Title: UBE2Z Ubiquitin-conjugating enzyme E2 Z, Homo sapiens (entries 1 to 238 of 715)

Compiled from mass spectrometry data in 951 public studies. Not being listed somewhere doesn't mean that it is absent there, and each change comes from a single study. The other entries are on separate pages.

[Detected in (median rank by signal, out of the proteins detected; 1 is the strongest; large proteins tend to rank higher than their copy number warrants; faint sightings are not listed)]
- Merkel cell carcinoma xenograft tumor (Homo sapiens with Mus musculus)  #1000 of 11000 (1 study)
- 2-cell embryo  #870 of 6100 (1 study)
- BT-474 cells  #890 of 5800 (4 studies, 220 to 1300)
- glioma stem cells  #1100 of 7000 (3 studies, 910 to 2700)
- MRC-5 cells (Homo sapiens with Simian adenovirus Y25 with Severe acute respiratory syndrome coronavirus 2)  #1000 of 5900 (1 study)
- lung endothelial cells  #1200 of 8500 (1 study)
- cardiac endothelial cells  #1200 of 8400 (1 study)
- LX-2 cells  #1200 of 7300 (2 studies, 1100 to 1200)
- urothelial cells  #1200 of 7500 (1 study)
- Panc-1 cells  #1000 of 5600 (8 studies, middle half 860 to 1300)
- LP-1 cells  #1300 of 8100 (1 study)
- EGI-1 cells  #1100 of 5800 (1 study)
- kidney endothelial cells  #1300 of 8500 (1 study)
- urothelial cells (Homo sapiens with BK polyomavirus)  #1200 of 7500 (1 study)
- PC-3 cells  #1100 of 6400 (9 studies, middle half 910 to 1300)
- H1299 cells  #1200 of 7300 (3 studies, 530 to 1800)
- aortic endothelial cells  #1400 of 8600 (1 study)
- OECM-1 cells  #1200 of 6700 (1 study)
- blood outgrowth endothelial cells  #1300 of 8300 (1 study)
- CaOV3 cells  #1000 of 5000 (1 study)
- NIH:OVCAR-3 cells  #1000 of 4900 (1 study)
- liver endothelial cells  #1400 of 8400 (1 study)
- brain endothelial cells  #1400 of 8500 (1 study)
- A2780 cells  #1300 of 7300 (3 studies, 990 to 1700)
- KM12SM cells  #1200 of 6700 (1 study)
- mammary epithelial and breast cancer cell lines  #990 of 4300 (1 study)
- cervical squamous cell carcinoma cells  #1200 of 6300 (1 study)
- HEL cells  #1100 of 5500 (1 study)
- iPSC-derived midbrain dopaminergic neurons  #1300 of 6800 (2 studies, 1100 to 1400)
- trophectoderm-like cells  #1400 of 8600 (1 study)
- myocardium  #1200 of 6000 (1 study)
- pancreatic stellate cells  #1000 of 4200 (1 study)
- LPS141 cells  #1300 of 6600 (1 study)
- NCH82 cells  #820 of 2600 (1 study)
- 1321N1 cells  #1700 of 11000 (1 study)
- SK-MEL-147 cells  #1500 of 8000 (1 study)
- A431 cells  #1300 of 6200 (4 studies, 1200 to 2100)
- perirhinal cortex  #1200 of 4900 (1 study)
- SK-OV-3 cells  #1100 of 4400 (4 studies, 940 to 1700)
- BLM cells  #1500 of 7700 (1 study)
- AC16 cells  #1400 of 6500 (2 studies, 1000 to 1700)
- BJ-5ta cells  #1400 of 6400 (1 study)
- MCF7 cells  #1200 of 4600 (30 studies, middle half 870 to 1700)
- lymphoma cell lines  #1700 of 9100 (1 study)
- OPM-2 cells  #1600 of 8100 (1 study)
- HCT-15 cells  #1300 of 5900 (2 studies, 650 to 2000)
- RMG-1 cells  #880 of 2500 (1 study)
- coronary artery endothelial cells  #1200 of 4700 (3 studies, 1100 to 2200)
- glioblastoma stem cells  #1000 of 3400 (1 study)
- HMy2.C1R cells  #1600 of 7700 (1 study)
- endothelial colony forming cells  #1600 of 8300 (1 study)
- ES-2 cells  #1200 of 4800 (1 study)
- stem cell-derived islets  #1200 of 4700 (1 study)
- CHP-212 cells  #790 of 1900 (1 study)
- renal proximal tubular epithelial cells  #1600 of 7500 (1 study)
- HFFF2 cells  #1500 of 6700 (1 study)
- prostate cancer organoids  #1500 of 7100 (1 study)
- germinal vesicle oocytes  #1400 of 6000 (1 study)
- SK-MEL-28 cells  #1900 of 11000 (1 study)
- cardiac organoids  #1400 of 5200 (2 studies, 96 to 2600)
- CA1 region of hippocampus  #1400 of 5300 (1 study)
- synovial fibroblasts  #1500 of 6000 (1 study)
- renal proximal tubular epithelial cells (Homo sapiens with BK polyomavirus)  #1600 of 7500 (1 study)
- kidney tubular epithelial cells  #1800 of 9200 (1 study)
- SK-MEL-239 cells  #1300 of 4700 (1 study)
- bronchial epithelial cells (Homo sapiens with Severe acute respiratory syndrome-related coronavirus)  #1400 of 5400 (1 study)
- astrocytes  #1200 of 4000 (3 studies, 990 to 3400)
- BEAS-2B cells  #1400 of 5200 (2 studies, 1000 to 1800)
- PNT1A cells  #1400 of 5300 (1 study)
- ACH-3P cells  #990 of 2600 (1 study)
- OVSAHO cells  #1400 of 5000 (1 study)
- KM12C cells  #1600 of 6800 (1 study)
- interventricular septum  #1500 of 5400 (1 study)
- monocyte-derived mature dendritic cells (Homo sapiens with Human alphaherpesvirus 2)  #1200 of 3900 (1 study)
- EBC-1 cells  #1400 of 5000 (2 studies, 1200 to 1600)
- mature monocyte-derived dendritic cells (Homo sapiens with human herpesvirus 1)  #1200 of 3800 (1 study)
- bronchial epithelial cells  #1200 of 3600 (2 studies, 800 to 1600)
- monocyte-derived mature dendritic cells (Homo sapiens with Human alphaherpesvirus 1)  #1200 of 3900 (1 study)
- monocyte-derived mature dendritic cells  #1300 of 3900 (1 study)
- colon cancer cells  #1600 of 6100 (1 study)
- Caco-2 cells  #1400 of 4900 (6 studies, 1100 to 1700)
- oocytes  #880 of 1900 (1 study)
- HMEC-1 cells  #1200 of 3300 (1 study)
- U251 cells  #1500 of 5400 (3 studies, 1400 to 2400)
- mature monocyte-derived dendritic cells  #1200 of 3800 (1 study)
- A-498 cells  #1500 of 5300 (2 studies, 1400 to 1600)
- A549 cells (Homo sapiens with Simian adenovirus Y25 with Severe acute respiratory syndrome coronavirus 2)  #1600 of 6400 (1 study)
- Calu-3 cells  #1800 of 7400 (2 studies, 1200 to 2300)
- HPNE cells  #1400 of 4900 (1 study)
- Ewing sarcoma cells  #1800 of 7300 (1 study)
- MCF7 and T47D cells  #1800 of 7400 (1 study)
- luminal progenitor cells  #1600 of 5800 (1 study)
- MRC-5 cells  #1400 of 4700 (2 studies, 1000 to 1800)
- HT-1080 cells  #1500 of 5000 (5 studies, 1400 to 2500)
- entorhinal cortex  #1400 of 4800 (1 study)
- LS180 cells  #2200 of 11000 (1 study)
- A549 cells  #1600 of 6300 (28 studies, middle half 1300 to 1900)
- hTERT RPE-1 cells  #1800 of 7100 (3 studies, 1600 to 2700)
- SK-HEP-1 cells  #1300 of 3600 (1 study)
- GAMG cells  #1700 of 7000 (2 studies, 1700 to 1800)
- osteoblasts  #1800 of 7100 (1 study)
- H441 cells  #1800 of 7700 (2 studies, 1600 to 2100)
- A549-hACE2 cells  #1700 of 6700 (1 study)
- NCI-H1650 cells  #1200 of 3300 (1 study)
- A549-hACE2 cells (Homo sapiens with Severe acute respiratory syndrome coronavirus 2)  #1700 of 6700 (1 study)
- retinal pigment epithelium  #1800 of 7100 (1 study)
- U-87 MG cells  #1800 of 7400 (3 studies, 1100 to 2900)
- mature monocyte-derived dendritic cells (Homo sapiens with human herpesvirus 2)  #1300 of 3800 (1 study)
- skin fibroblasts  #1400 of 4400 (7 studies, 1300 to 1700)
- NCI-H23 cells  #1700 of 6100 (2 studies, 670 to 2600)
- cancer-associated fibroblasts  #1700 of 6700 (2 studies, 1700 to 1800)
- A431/CCKBR cells  #1300 of 3500 (1 study)
- anterior lens capsule  #1600 of 5500 (1 study)
- bronchial epithelial cells (Homo sapiens with Severe acute respiratory syndrome coronavirus 2)  #1600 of 5400 (1 study)
- SW1463 cells  #2000 of 8600 (1 study)
- mesenchymal stem cells  #1700 of 6300 (3 studies, 1500 to 2100)
- ARPE-19 cells  #1800 of 6600 (2 studies, 1200 to 2300)
- medulloblastoma tumor  #2000 of 8300 (1 study)
- MIA PaCa-2 cells  #1600 of 5600 (10 studies, middle half 1400 to 1800)
- differentiated neurons  #1200 of 3200 (1 study)
- skin organoid epidermis  #1800 of 7100 (1 study)
- A549-ACE2 cells (Homo sapiens with Severe acute respiratory syndrome-related coronavirus)  #1600 of 5700 (1 study)
- HCC1937 cells  #1400 of 4100 (1 study)
- MFM223 and MDA-MB-231 cells  #1800 of 6900 (1 study)
- HCT116 cells  #1600 of 5600 (30 studies, middle half 1400 to 2000)
- placenta barrier model  #1800 of 7000 (1 study)
- keratinocytes  #1400 of 4100 (6 studies, 1200 to 2000)
- Calu-3 cells (Homo sapiens with Severe acute respiratory syndrome coronavirus 2)  #1900 of 7400 (4 studies, 1200 to 2600)
- KURAMOCHI cells  #1600 of 5100 (1 study)
- HMC3 cells  #2000 of 8100 (2 studies, 1300 to 2700)
- U2OS cells  #1600 of 5200 (18 studies, middle half 1200 to 2000)
- SNU-387 cells  #1800 of 6300 (2 studies, 1100 to 2500)
- bone marrow mesenchymal stromal cells  #1500 of 4800 (2 studies, 1300 to 1800)
- T47D cells  #1600 of 5200 (6 studies, 1200 to 3400)
- SCC13 cells  #1500 of 4400 (1 study)
- EA.hy926 cells  #2000 of 7900 (2 studies, 1000 to 2900)
- N/TERT keratinocytes  #1500 of 4700 (1 study)
- IGROV1 cells  #1600 of 5200 (1 study)
- pluripotent stem cells  #1700 of 5600 (1 study)
- DU145 cells  #1800 of 6200 (2 studies, 1300 to 2200)
- AC16 cells (Homo sapiens with Severe acute respiratory syndrome coronavirus 2)  #1500 of 4400 (1 study)
- SaOS-2 cells  #1900 of 7000 (1 study)
- PL45 cells  #1100 of 2500 (1 study)
- SH-SY5Y cells  #2000 of 7500 (12 studies, middle half 1700 to 2800)
- HT-29 cells  #2000 of 7500 (5 studies, 1500 to 2700)
- fibroblasts (Homo sapiens with Murine respirovirus)  #2000 of 7300 (1 study)
- HPAC cells  #1500 of 4300 (2 studies, 1300 to 1700)
- VL-17A cells  #1800 of 6100 (1 study)
- UM-UC-3 cells  #1700 of 5200 (1 study)
- tumor interstitial fluid  #1100 of 2200 (1 study)
- colon  #1600 of 4600 (4 studies, 920 to 2600)
- articular chondrocytes  #2000 of 7200 (1 study)
- SKOV3-IP1 cells  #1800 of 6300 (1 study)
- fibroblasts  #1900 of 6800 (5 studies, 1600 to 2600)
- bladder cancer cell lines  #1600 of 4900 (1 study)
- OCI-Ly1 cells  #2100 of 7900 (1 study)
- neuroepithelial stem cells  #1300 of 3200 (1 study)
- chronic lymphocytic leukemia cells  #1500 of 4000 (2 studies, 1100 to 1800)
- monocyte-derived macrophages  #1800 of 5700 (6 studies, 1300 to 4700)
- H460 cells  #1900 of 6500 (1 study)
- lung  #2000 of 7300 (4 studies, 1900 to 2500)
- SK-MEL-2 cells  #1900 of 6600 (1 study)
- tear fluid  #1300 of 3100 (4 studies, 960 to 1500)
- OE19 cells  #1400 of 3200 (1 study)
- valve interstitial cells  #2100 of 7600 (1 study)
- OVCAR-8 cells  #1900 of 6000 (3 studies, 1500 to 2300)
- Caco-2 cells (Homo sapiens with Severe acute respiratory syndrome coronavirus 2)  #1700 of 5100 (4 studies, 1400 to 2200)
- SNU-423 cells  #2000 of 6600 (1 study)
- HFFF-TERT fibroblasts  #2000 of 6900 (2 studies, 1700 to 2300)
- patient-derived tumoroids  #2000 of 6600 (1 study)
- JHOC-5 cells  #2000 of 6900 (2 studies, 1200 to 2800)
- skin tumor  #1900 of 6500 (1 study)
- MDA-MB-231 cells  #1700 of 4800 (30 studies, middle half 1300 to 2100)
- PANC-1 and stellate cell co-culture  #1100 of 2200 (1 study)
- meibomian gland carcinoma cells  #1500 of 3800 (1 study)
- cultured adipocytes  #1900 of 6000 (1 study)
- dermal fibroblasts  #1800 of 5700 (9 studies, middle half 1500 to 2100)
- myotubes  #1700 of 4800 (1 study)
- LS174T cells  #1900 of 6000 (1 study)
- HFFF-TERT fibroblasts (Homo sapiens with Vaccinia virus)  #2000 of 6900 (2 studies, 1700 to 2400)
- Huh7 cells  #2100 of 7400 (8 studies, middle half 1900 to 3800)
- brain organoids (Homo sapiens with Oropouche virus)  #1800 of 5200 (1 study)
- QBI-293 cells  #2100 of 7000 (1 study)
- iPSC-derived myoblasts  #1900 of 5700 (1 study)
- medulloblastoma  #2200 of 7700 (2 studies, 1900 to 2500)
- macrophages  #1500 of 3600 (2 studies, 990 to 2000)
- SW480 cells  #2100 of 6700 (8 studies, middle half 1400 to 2300)
- intestinal organoid monolayers (Homo sapiens with microbial community)  #2000 of 6300 (1 study)
- ovarian tumor  #2200 of 7300 (3 studies, 1300 to 2600)
- urothelial tumor cells  #1500 of 3700 (1 study)
- HUVEC  #2000 of 6300 (6 studies, 1200 to 3000)
- kidney  #1900 of 5400 (2 studies, 1500 to 2200)
- BT-549 cells  #1900 of 5900 (4 studies, 1400 to 2300)
- Kasumi-1 cells  #1700 of 4500 (3 studies, 1000 to 2300)
- A549 cells (Homo sapiens with Influenza A virus)  #2100 of 7100 (4 studies, 1300 to 2600)
- naive pluripotent stem cells  #1700 of 4300 (1 study)
- lung microvascular endothelial cells  #1700 of 4600 (1 study)
- iPSC-derived astrocytes (Homo sapiens with JC polyomavirus)  #2200 of 7600 (1 study)
- LNCaP cells  #2000 of 6300 (5 studies, 1600 to 2600)
- NCI-H1975 cells  #1900 of 5500 (2 studies, 1700 to 2100)
- SUIT-2 cells  #1300 of 2500 (1 study)
- pleura  #1900 of 5500 (1 study)
- mesangial cells  #2100 of 6800 (1 study)
- thoracic aorta  #2100 of 6800 (1 study)
- Huh1 cells  #2000 of 5900 (2 studies, 1400 to 2500)
- MDA-MB-415 cells  #1700 of 4000 (1 study)
- NCI-H838 cells  #1500 of 3100 (1 study)
- SW620 cells  #2200 of 6800 (3 studies, 1800 to 3000)
- giant cell tumor of bone cells  #2200 of 7000 (1 study)
- melanoma  #2200 of 7300 (3 studies, 410 to 3800)
- CFPAC-1 cells  #1200 of 2200 (2 studies)
- induced pluripotent stem cells  #2300 of 7700 (14 studies, middle half 1800 to 2500)
- memory T cells  #2000 of 5500 (1 study)
- cardiac fibroblasts  #1700 of 3900 (1 study)
- pancreatic duct-like organoids  #1900 of 5200 (2 studies, 1500 to 2300)
- jejunal enteroids  #2200 of 6700 (1 study)
- A673 cells  #2000 of 5900 (2 studies, 1700 to 2300)
- mobilized peripheral blood CD34+ cells  #2400 of 8300 (1 study)
- T24 cells  #1800 of 4400 (4 studies, 1500 to 2900)
- A375R cells  #2000 of 5600 (1 study)
- Flp-In 293 cells  #2300 of 7700 (1 study)
- cultured cancer cells  #2400 of 8300 (1 study)
- KGN cells  #1800 of 4600 (2 studies, 1700 to 1900)
- 2102Ep cells  #1500 of 3200 (1 study)
- epidermis of skin equivalent  #1600 of 3700 (1 study)
- CD8+ CAR-T cells  #2100 of 6400 (1 study)
- C-28/I2 cells  #1700 of 3800 (1 study)
- thymus  #1500 of 3100 (1 study)
- A549 cells (Homo sapiens with Severe acute respiratory syndrome coronavirus 2)  #1700 of 4100 (4 studies, 1600 to 1800)
- neurons  #2000 of 5800 (1 study)
- SK-N-SH cells (Homo sapiens with Severe acute respiratory syndrome coronavirus 2)  #1800 of 4600 (1 study)
- HK-2 cells (Homo sapiens with Severe acute respiratory syndrome coronavirus 2)  #1800 of 4300 (1 study)
- MDA-MB-468 cells  #2300 of 7000 (2 studies, 2000 to 2500)
- HEK293 cells  #2300 of 6800 (36 studies, middle half 1900 to 2700)
- naive T cells  #2000 of 5400 (1 study)
- HFFF2 cells (Homo sapiens with Human betaherpesvirus 5)  #2300 of 6800 (1 study)
- HEK293 Flp-In cells  #2500 of 8400 (1 study)
- induced neurons  #2300 of 7000 (4 studies, 1500 to 3000)